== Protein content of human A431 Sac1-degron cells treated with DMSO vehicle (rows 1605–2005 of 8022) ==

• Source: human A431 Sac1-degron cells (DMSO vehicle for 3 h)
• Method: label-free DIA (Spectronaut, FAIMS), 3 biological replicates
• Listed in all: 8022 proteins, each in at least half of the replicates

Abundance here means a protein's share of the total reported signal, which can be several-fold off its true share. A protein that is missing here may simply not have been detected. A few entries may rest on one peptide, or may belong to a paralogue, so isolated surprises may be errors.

gene	name	share (ppm)
FSHR	Follicle-stimulating hormone receptor	88
PARN	Poly(A)-specific ribonuclease PARN	88
PDLIM5	PDZ and LIM domain protein 5	88
LYAR	Cell growth-regulating nucleolar protein	88
GSR	Glutathione reductase, mitochondrial	88
FAF2	FAS-associated factor 2	88
ERMP1	Endoplasmic reticulum metallopeptidase 1	88
HINT2	Adenosine 5'-monophosphoramidase HINT2	88
TMPRSS9	Transmembrane protease serine 9	88
GIGYF2	GRB10-interacting GYF protein 2	88
CEBPZ	CCAAT/enhancer-binding protein zeta	88
SART1	U4/U6.U5 tri-snRNP-associated protein 1	87
LIG1	DNA ligase 1	87
EMC7	Endoplasmic reticulum membrane protein complex subunit 7	87
PACSIN2	Protein kinase C and casein kinase substrate in neurons protein 2	87
ARL6IP1	ADP-ribosylation factor-like protein 6-interacting protein 1	87
ATP6V0D1	V-type proton ATPase subunit d 1	87
PGRMC1	Membrane-associated progesterone receptor component 1	87
MTAP	S-methyl-5'-thioadenosine phosphorylase	87
ENAH	Protein enabled homolog	87
EIF1	Eukaryotic translation initiation factor 1	87
TUBB6	Tubulin beta-6 chain	87
CBR1	Carbonyl reductase [NADPH] 1	87
SLTM	SAFB-like transcription modulator	87
ERGIC3	Endoplasmic reticulum-Golgi intermediate compartment protein 3	87
NUMA1	Nuclear mitotic apparatus protein 1	87
UGDH	UDP-glucose 6-dehydrogenase	87
ASF1B	Histone chaperone ASF1B	87
CPSF4	Cleavage and polyadenylation specificity factor subunit 4	87
QKI	KH domain-containing RNA-binding protein QKI	87
DPM3	Dolichol-phosphate mannosyltransferase subunit 3	87
EXOSC7	Exosome complex component RRP42	87
NQO1	NAD(P)H dehydrogenase [quinone] 1	86
ACBD3	Golgi resident protein GCP60	86
FAM120A	Constitutive coactivator of PPAR-gamma-like protein 1	86
POLR2E	DNA-directed RNA polymerases I, II, and III subunit RPABC1	86
LAS1L	Ribosomal biogenesis protein LAS1L	86
MAT2B	Methionine adenosyltransferase 2 subunit beta	86
LAMC2	Laminin subunit gamma-2	86
TAPBP	Tapasin	86
APEX1	DNA repair nuclease/redox regulator APEX1	86
TP63	Tumor protein 63	86
UBR5	E3 ubiquitin-protein ligase UBR5	86
GNAS	Guanine nucleotide-binding protein G(s) subunit alpha isoforms XLas	86
SLC20A1	Sodium-dependent phosphate transporter 1	86
RAB15	Ras-related protein Rab-15	86
MRPL18	Large ribosomal subunit protein uL18m	85
NPIPB15	Nuclear pore complex-interacting protein family member B15	85
CHAMP1	Chromosome alignment-maintaining phosphoprotein 1	85
HMG20A	High mobility group protein 20A	85
PGRMC2	Membrane-associated progesterone receptor component 2	85
EMC8	ER membrane protein complex subunit 8	85
RFC3	Replication factor C subunit 3	85
TBL1XR1	F-box-like/WD repeat-containing protein TBL1XR1	85
RAB35	Ras-related protein Rab-35	85
SLC43A3	Equilibrative nucleobase transporter 1	85
TIA1	Cytotoxic granule associated RNA binding protein TIA1	85
DNAH6	Dynein axonemal heavy chain 6	85
ZC3H13	Zinc finger CCCH domain-containing protein 13	85
COPS5	COP9 signalosome complex subunit 5	85
CHAF1B	Chromatin assembly factor 1 subunit B	84
LSM2	U6 snRNA-associated Sm-like protein LSm2	84
RRP7A	Ribosomal RNA-processing protein 7 homolog A	84
COPS3	COP9 signalosome complex subunit 3	84
TUBA4A	Tubulin alpha-4A chain	84
DIAPH1	Protein diaphanous homolog 1	84
BCAT2	Branched-chain-amino-acid aminotransferase, mitochondrial	84
WDR17	WD repeat-containing protein 17	84
GRIPAP1	GRIP1-associated protein 1	84
GLA	Alpha-galactosidase A	84
MRPL11	Large ribosomal subunit protein uL11m	84
POLD1	DNA polymerase delta catalytic subunit	84
PREX2	Phosphatidylinositol 3,4,5-trisphosphate-dependent Rac exchanger 2 protein	84
PCMT1	Protein-L-isoaspartate(D-aspartate) O-methyltransferase	84
SYNE1	Nesprin-1	84
SAMM50	Sorting and assembly machinery component 50 homolog	84
SKP1	S-phase kinase-associated protein 1	83
SARS1	Serine--tRNA ligase, cytoplasmic	83
TIMM10	Mitochondrial import inner membrane translocase subunit Tim10	83
ARF6	ADP-ribosylation factor 6	83
OSBPL3	Oxysterol-binding protein-related protein 3	83
DHX16	Pre-mRNA-splicing factor ATP-dependent RNA helicase DHX16	83
MLEC	Malectin	83
SEPTIN8	Septin-8	83
NOB1	RNA-binding protein NOB1	83
ABI1	Abl interactor 1	83
WDR74	WD repeat-containing protein 74	83
PAFAH1B3	Platelet-activating factor acetylhydrolase IB subunit alpha1	83
MRPL28	Large ribosomal subunit protein bL28m	83
GLRX3	Glutaredoxin-3	83
ANK2	Ankyrin-2	83
NCAPD2	Condensin complex subunit 1	83
TRMT6	tRNA (adenine(58)-N(1))-methyltransferase non-catalytic subunit TRM6	83
AOPEP	Aminopeptidase O	82
SLC25A11	Mitochondrial 2-oxoglutarate/malate carrier protein	82
METAP2	Methionine aminopeptidase 2	82
SUMO1P1	Small ubiquitin-related modifier 5	82
CYB5B	Cytochrome b5 type B	82
PTBP3	Polypyrimidine tract-binding protein 3	82
BLVRB	Flavin reductase (NADPH)	82
NDUFAF7	Protein arginine methyltransferase NDUFAF7, mitochondrial	82
CFAP206	Cilia- and flagella-associated protein 206	82
GALNT2	Polypeptide N-acetylgalactosaminyltransferase 2	82
EIF5	Eukaryotic translation initiation factor 5	82
ACTR2	Actin-related protein 2	82
REPS1	RalBP1-associated Eps domain-containing protein 1	82
ATP2C1	Calcium-transporting ATPase type 2C member 1	82
EDC4	Enhancer of mRNA-decapping protein 4	82
POLR1B	DNA-directed RNA polymerase I subunit RPA2	82
DAP3	Small ribosomal subunit protein mS29	82
LAMTOR2	Ragulator complex protein LAMTOR2	82
SEPHS1	Selenide, water dikinase 1	82
GOLGB1	Golgin subfamily B member 1	81
MRPL14	Large ribosomal subunit protein uL14m	81
RCL1	RNA 3'-terminal phosphate cyclase-like protein	81
PLEKHA6	Pleckstrin homology domain-containing family A member 6	81
GTF2F2	General transcription factor IIF subunit 2	81
ACOX1	Peroxisomal acyl-coenzyme A oxidase 1	81
DDX20	Probable ATP-dependent RNA helicase DDX20	81
PUS7	Pseudouridylate synthase 7 homolog	81
SUB1	Activated RNA polymerase II transcriptional coactivator p15	81
SUCLG1	Succinate--CoA ligase [ADP/GDP-forming] subunit alpha, mitochondrial	81
SEC23IP	SEC23-interacting protein	80
YTHDC1	YTH domain-containing protein 1	80
KEAP1	Kelch-like ECH-associated protein 1	80
MRPL58	Large ribosomal subunit protein mL62	80
TSFM	Elongation factor Ts, mitochondrial	80
MAK16	Protein MAK16 homolog	80
PURB	Transcriptional regulator protein Pur-beta	80
ABHD11	sn-1-specific diacylglycerol lipase ABHD11	80
PALS2	Protein PALS2	80
SNX27	Sorting nexin-27	80
PPWD1	Peptidylprolyl isomerase domain and WD repeat-containing protein 1	80
CSTF2T	Cleavage stimulation factor subunit 2 tau variant	80
PRMT5	Protein arginine N-methyltransferase 5	80
ANXA3	Annexin A3	80
RPL7L1	Ribosomal protein uL30-like	80
MFHAS1	Malignant fibrous histiocytoma-amplified sequence 1	80
KDM1A	Lysine-specific histone demethylase 1A	79
RBM22	Pre-mRNA-splicing factor RBM22	79
SMARCB1	SWI/SNF-related matrix-associated actin-dependent regulator of chromatin subfamily B member 1	79
VARS1	Valine--tRNA ligase	79
RBM12B	RNA-binding protein 12B	79
RBMS2	RNA-binding motif, single-stranded-interacting protein 2	79
PTPRF	Receptor-type tyrosine-protein phosphatase F	79
ADAMTS17	A disintegrin and metalloproteinase with thrombospondin motifs 17	79
MRPS35	Small ribosomal subunit protein mS35	79
ECHDC3	Enoyl-CoA hydratase domain-containing protein 3, mitochondrial	79
WRNIP1	ATPase WRNIP1	79
SNX2	Sorting nexin-2	79
DBR1	Lariat debranching enzyme	79
CRYGC/CRYGB/CRYGA	Gamma-crystallin C	79
CSTF3	Cleavage stimulation factor subunit 3	79
RIBC2	RIB43A-like with coiled-coils protein 2	79
NIT2	Omega-amidase NIT2	79
LRWD1	Leucine-rich repeat and WD repeat-containing protein 1	79
MRPS12	Small ribosomal subunit protein uS12m	79
ARMC1	Armadillo repeat-containing protein 1	78
EMC2	ER membrane protein complex subunit 2	78
CDK5RAP3	CDK5 regulatory subunit-associated protein 3	78
CTPS1	CTP synthase 1	78
TRIM33	E3 ubiquitin-protein ligase TRIM33	78
MRPL3	Large ribosomal subunit protein uL3m	78
GTF3C3	General transcription factor 3C polypeptide 3	78
MYO18A	Unconventional myosin-XVIIIa	78
GPT2	Alanine aminotransferase 2	78
PHF6	PHD finger protein 6	78
COPS8	COP9 signalosome complex subunit 8	78
RIOX2	Ribosomal oxygenase 2	78
ADSS2	Adenylosuccinate synthetase isozyme 2	78
PICALM	Phosphatidylinositol-binding clathrin assembly protein	78
PRNP	Major prion protein	78
GLRX5	Glutaredoxin-related protein 5, mitochondrial	78
MMP14	Matrix metalloproteinase-14	78
ORC2	Origin recognition complex subunit 2	78
RHOG	Rho-related GTP-binding protein RhoG	77
NUP35	Nucleoporin NUP35	77
UACA	Uveal autoantigen with coiled-coil domains and ankyrin repeats	77
PDCD5	Programmed cell death protein 5	77
YARS2	Tyrosine--tRNA ligase, mitochondrial	77
SPINT2	Kunitz-type protease inhibitor 2	77
TAF6	Transcription initiation factor TFIID subunit 6	77
TFG	Protein TFG	77
KPNA6	Importin subunit alpha-7	76
DARS2	Aspartate--tRNA ligase, mitochondrial	76
GSS	Glutathione synthetase	76
MFAP1	Microfibrillar-associated protein 1	76
CNP	2',3'-cyclic-nucleotide 3'-phosphodiesterase	76
HSD17B12	Very-long-chain 3-oxoacyl-CoA reductase	76
DERL1	Derlin-1	76
GLG1	Golgi apparatus protein 1	76
PNO1	RNA-binding protein PNO1	76
RAMAC	RNA guanine-N7 methyltransferase activating subunit	75
POLD2	DNA polymerase delta subunit 2	75
MRPL54	Large ribosomal subunit protein mL54	75
HINT1	Adenosine 5'-monophosphoramidase HINT1	75
LUM	Lumican	75
SUGT1	Protein SGT1 homolog	75
SPR	Sepiapterin reductase	75
SPTLC2	Serine palmitoyltransferase 2	75
NCSTN	Nicastrin	75
NPM3	Nucleoplasmin-3	75
DNM1L	Dynamin-1-like protein	75
RNPEP	Aminopeptidase B	75
SARS2	Serine--tRNA ligase, mitochondrial	75
TMED7	Transmembrane emp24 domain-containing protein 7	75
OTUB1	Ubiquitin thioesterase OTUB1	74
PBDC1	Protein PBDC1	74
LGMN	Legumain	74
PCYT1A	Choline-phosphate cytidylyltransferase A	74
UBL5	Ubiquitin-like protein 5	74
TIMM8A	Mitochondrial import inner membrane translocase subunit Tim8 A	74
MYL12B/MYL12A	Myosin regulatory light chain 12B	74
NADK2	NAD kinase 2, mitochondrial	74
L1RE1	LINE-1 retrotransposable element ORF1 protein	74
MAP4	Microtubule-associated protein 4	74
EPHA2	Ephrin type-A receptor 2	74
SDF2L1	Stromal cell-derived factor 2-like protein 1	74
MTHFD2L	Bifunctional methylenetetrahydrofolate dehydrogenase/cyclohydrolase 2, mitochondrial	74
AATF	Protein AATF	74
HP1BP3	Heterochromatin protein 1-binding protein 3	74
CLPP	ATP-dependent Clp protease proteolytic subunit, mitochondrial	74
NOL10	Nucleolar protein 10	74
ACSF2	Medium-chain acyl-CoA ligase ACSF2, mitochondrial	73
ARID1A	AT-rich interactive domain-containing protein 1A	73
INTS1	Integrator complex subunit 1	73
CALD1	Caldesmon	73
SEC23B	Protein transport protein Sec23B	73
PHLDA3	Pleckstrin homology-like domain family A member 3	73
SNRNP27	U4/U6.U5 small nuclear ribonucleoprotein 27 kDa protein	73
SOAT1	Sterol O-acyltransferase 1	73
MRPS31	Small ribosomal subunit protein mS31	73
NCAPG	Condensin complex subunit 3	73
ALDH7A1	Alpha-aminoadipic semialdehyde dehydrogenase	73
LINC00301	Putative uncharacterized protein encoded by LINC00301	73
CENPB	Major centromere autoantigen B	73
NWD2	NACHT and WD repeat domain-containing protein 2	73
DENR	Density-regulated protein	73
BAZ1B	Tyrosine-protein kinase BAZ1B	73
HIP1R	Huntingtin-interacting protein 1-related protein	73
FAM83H	Protein FAM83H	73
MRPL13	Large ribosomal subunit protein uL13m	73
GNPDA1	Glucosamine-6-phosphate deaminase 1	73
HM13	Signal peptide peptidase	73
DIMT1	Dimethyladenosine transferase	73
PLBD2	Putative phospholipase B-like 2	72
DSTN	Destrin	72
PDCD6	Programmed cell death protein 6	72
NLN	Neurolysin, mitochondrial	72
RPA2	Replication protein A 32 kDa subunit	72
JAK3	Tyrosine-protein kinase JAK3	72
NAA50	N-alpha-acetyltransferase 50	72
KIF5B	Kinesin-1 heavy chain	72
SLC35E1	Solute carrier family 35 member E1	72
HRAS	GTPase HRas	72
CCDC124	Coiled-coil domain-containing protein 124	72
SEC63	Translocation protein SEC63 homolog	72
EHMT1	Histone-lysine N-methyltransferase EHMT1	72
TRIP11	Thyroid receptor-interacting protein 11	72
GMFB	Glia maturation factor beta	72
MAN2A1	Alpha-mannosidase 2	72
ABCB9	ABC-type oligopeptide transporter ABCB9	72
KCTD15	BTB/POZ domain-containing protein KCTD15	72
FKBP2	Peptidyl-prolyl cis-trans isomerase FKBP2	71
KPNA1	Importin subunit alpha-5	71
XAB2	Pre-mRNA-splicing factor SYF1	71
PDAP1	28 kDa heat- and acid-stable phosphoprotein	71
ZNF333	Zinc finger protein 333	71
SLC52A2	Solute carrier family 52, riboflavin transporter, member 2	71
FAHD1	Oxaloacetate tautomerase FAHD1, mitochondrial	71
UBXN7	UBX domain-containing protein 7	71
LAP3	Cytosol aminopeptidase	71
MRPS18B	Small ribosomal subunit protein mS40	71
ARPC4	Actin-related protein 2/3 complex subunit 4	71
CLINT1	Clathrin interactor 1	71
GHITM	Growth hormone-inducible transmembrane protein	71
EIF2B3	Translation initiation factor eIF2B subunit gamma	71
MAGT1	Dolichyl-diphosphooligosaccharide--protein glycosyltransferase subunit MAGT1	71
ZC3H4	Zinc finger CCCH domain-containing protein 4	71
TPBG	Trophoblast glycoprotein	71
RDH14	Retinol dehydrogenase 14	71
ARF4	ADP-ribosylation factor 4	71
POLR2H	DNA-directed RNA polymerases I, II, and III subunit RPABC3	71
UTP3	Something about silencing protein 10	71
PDP1	[Pyruvate dehydrogenase [acetyl-transferring]]-phosphatase 1, mitochondrial	71
ATP6V1B2	V-type proton ATPase subunit B, brain isoform	71
MRPL44	Large ribosomal subunit protein mL44	70
TBL2	Transducin beta-like protein 2	70
FIP1L1	Pre-mRNA 3'-end-processing factor FIP1	70
RBM15	RNA-binding protein 15	70
FASTKD5	FAST kinase domain-containing protein 5, mitochondrial	70
SUN2	SUN domain-containing protein 2	70
SPINT1	Kunitz-type protease inhibitor 1	70
TRAPPC3	Trafficking protein particle complex subunit 3	70
CHAF1A	Chromatin assembly factor 1 subunit A	70
SIGMAR1	Sigma non-opioid intracellular receptor 1	70
CEP290	Centrosomal protein of 290 kDa	70
LEO1	RNA polymerase-associated protein LEO1	70
SNX5	Sorting nexin-5	70
GTF3C2	General transcription factor 3C polypeptide 2	70
SUMF2	Inactive C-alpha-formylglycine-generating enzyme 2	70
NDUFAB1	Acyl carrier protein, mitochondrial	70
DPP3	Dipeptidyl peptidase 3	70
COA6	Cytochrome c oxidase assembly factor 6 homolog	70
SLC38A1	Sodium-coupled neutral amino acid symporter 1	69
SNAP29	Synaptosomal-associated protein 29	69
NOP14	Nucleolar protein 14	69
SCO1	Protein SCO1 homolog, mitochondrial	69
SMARCA4	SWI/SNF-related matrix-associated actin-dependent regulator of chromatin subfamily A member 4	69
TRA2A	Transformer-2 protein homolog alpha	69
INTS9	Integrator complex subunit 9	69
BCL7A	B-cell CLL/lymphoma 7 protein family member A	69
TSN	Translin	69
CD55	Complement decay-accelerating factor	69
PITPNB	Phosphatidylinositol transfer protein beta isoform	69
ISY1	Pre-mRNA-splicing factor ISY1 homolog	69
TUBG1	Tubulin gamma-1 chain	69
DIDO1	Death-inducer obliterator 1	69
SLC25A10	Mitochondrial dicarboxylate carrier	69
CYB5R1	NADH-cytochrome b5 reductase 1	69
PPP6C	Serine/threonine-protein phosphatase 6 catalytic subunit	69
TLR5	Toll-like receptor 5	69
RAF1	RAF proto-oncogene serine/threonine-protein kinase	68
ACACA	Acetyl-CoA carboxylase 1	68
MMGT1	ER membrane protein complex subunit 5	68
ECPAS	Proteasome adapter and scaffold protein ECM29	68
ASPH	Aspartyl/asparaginyl beta-hydroxylase	68
CLIC4	Chloride intracellular channel protein 4	68
RACGAP1	Rac GTPase-activating protein 1	68
PLS1	Plastin-1	68
XPNPEP1	Xaa-Pro aminopeptidase 1	68
LYPLA2	Acyl-protein thioesterase 2	68
MAP3K5	Mitogen-activated protein kinase kinase kinase 5	68
ELOB	Elongin-B	68
AP1M1	AP-1 complex subunit mu-1	68
RCOR1	REST corepressor 1	68
CDCP1	CUB domain-containing protein 1	68
AIDA	Axin interactor, dorsalization-associated protein	68
MPHOSPH6	M-phase phosphoprotein 6	68
EXOSC10	Exosome complex component 10	68
CIP2A	Protein CIP2A	68
CDC73	Parafibromin	67
PPP4C	Serine/threonine-protein phosphatase 4 catalytic subunit	67
CLPTM1	Putative lipid scramblase CLPTM1	67
NDUFA6	NADH dehydrogenase [ubiquinone] 1 alpha subcomplex subunit 6	67
UBE4A	Ubiquitin conjugation factor E4 A	67
CDK9	Cyclin-dependent kinase 9	67
SPTBN2	Spectrin beta chain, non-erythrocytic 2	67
PPP1R13L	RelA-associated inhibitor	67
ILKAP	Integrin-linked kinase-associated serine/threonine phosphatase 2C	67
EEF1E1	Eukaryotic translation elongation factor 1 epsilon-1	67
PEX19	Peroxisomal biogenesis factor 19	67
ADGRE5	Adhesion G protein-coupled receptor E5	67
MRPL16	Large ribosomal subunit protein uL16m	67
KLC2	Kinesin light chain 2	67
LEMD2	LEM domain-containing protein 2	67
NDC80	Kinetochore protein NDC80 homolog	67
P3H1	Prolyl 3-hydroxylase 1	67
CIAPIN1	Anamorsin	67
CUL4B	Cullin-4B	67
PYGB	Glycogen phosphorylase, brain form	67
PPP1R8	Nuclear inhibitor of protein phosphatase 1	67
RNF2	E3 ubiquitin-protein ligase RING2	67
GBF1	Golgi-specific brefeldin A-resistance guanine nucleotide exchange factor 1	67
RBM7	RNA-binding protein 7	67
PDS5A	Sister chromatid cohesion protein PDS5 homolog A	67
ANKRD65	Ankyrin repeat domain-containing protein 65	67
GNG5	Guanine nucleotide-binding protein G(I)/G(S)/G(O) subunit gamma-5	67
C11orf98	Uncharacterized protein C11orf98	67
REXO4	RNA exonuclease 4	67
SMARCC2	SWI/SNF complex subunit SMARCC2	67
NMT1	Glycylpeptide N-tetradecanoyltransferase 1	67
TNKS	Poly [ADP-ribose] polymerase tankyrase-1	67
PDZD11	PDZ domain-containing protein 11	66
MAP9	Microtubule-associated protein 9	66
RBFOX2	RNA binding protein fox-1 homolog 2	66
GSPT1	Eukaryotic peptide chain release factor GTP-binding subunit ERF3A	66
PYM1	Partner of Y14 and mago	66
DNAJC10	DnaJ homolog subfamily C member 10	66
SNRPF	Small nuclear ribonucleoprotein F	66
DDR1	Epithelial discoidin domain-containing receptor 1	66
CDCA8	Borealin	66
WBP4	WW domain-binding protein 4	66
SEH1L	Nucleoporin SEH1	66
PC	Pyruvate carboxylase, mitochondrial	66
KIF2A	Kinesin-like protein KIF2A	66
ADAM10	Disintegrin and metalloproteinase domain-containing protein 10	66
NXT1	NTF2-related export protein 1	66
ME1	NADP-dependent malic enzyme	65
AK1	Adenylate kinase isoenzyme 1	65
CHLSN	Protein cholesin	65
NKRF	NF-kappa-B-repressing factor	65
HAX1	HCLS1-associated protein X-1	65
TRMT61A	tRNA (adenine(58)-N(1))-methyltransferase catalytic subunit TRMT61A	65
MCMBP	Mini-chromosome maintenance complex-binding protein	65
COPG2	Coatomer subunit gamma-2	65
DNAAF5	Dynein axonemal assembly factor 5	65
PUM1	Pumilio homolog 1	65
LDLR	Low-density lipoprotein receptor	65
NSUN2	RNA cytosine C(5)-methyltransferase NSUN2	65
CNOT1	CCR4-NOT transcription complex subunit 1	65